aldh2.1, aldehyde dehydrogenase (NAD(+)), Danio rerio [Q7SXU3]

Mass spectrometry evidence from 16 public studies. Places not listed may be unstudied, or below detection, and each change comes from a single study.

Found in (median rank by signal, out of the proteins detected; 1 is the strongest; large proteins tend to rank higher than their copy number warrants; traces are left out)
• liver	no. 230 of 3000 (2 studies, 52 to 420)
• ventricle	no. 470 of 5000 (1 study)
• atrium	no. 500 of 5300 (1 study)
• heart ventricle	no. 160 of 440 (1 study)
• sperm	no. 540 of 4700 (1 study)
• embryo	no. 340 of 1500 (1 study)
• gastrointestinal tract	no. 470 of 1700 (1 study)
• gut	no. 270 of 480 (1 study)
• heart	no. 480 of 1200 (1 study)
• testis	no. 490 of 1100 (1 study)
• tectum and habenula	no. 440 of 720 (1 study)
• eye	no. 890 of 2700 (1 study)
• larva	no. 1900 of 6000 (1 study)
• endothelial cells	no. 1200 of 2000 (1 study)
• PAC2 cells	no. 3200 of 6400 (1 study)
• larval trunk	no. 3500 of 5700 (1 study)

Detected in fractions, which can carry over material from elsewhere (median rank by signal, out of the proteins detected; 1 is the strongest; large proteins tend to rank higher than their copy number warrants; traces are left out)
• retina photoreceptors, outer segments	no. 110 of 1000 (1 study)

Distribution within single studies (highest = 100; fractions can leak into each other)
• fractions of heart ventricle: whole 100

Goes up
• day 14 (stationary phase) vs day 8 (exponential phase), in zebrafish PAC2 embryonic cell line cultured cells: 1.8× (n=4)
• day 28 (late stationary phase) vs day 4 (early exponential phase), in zebrafish PAC2 embryonic cell line cultured cells: 3.3× (n=3)
• day 18 (early stationary phase) vs day 7 (mid-exponential phase), in zebrafish PAC2 embryonic cell line cultured cells: 2.7× (n=3)

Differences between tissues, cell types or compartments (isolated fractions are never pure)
• lens nucleus vs lens cortex, in lens of adult wild-type AB zebrafish: 1.7× higher (n=3)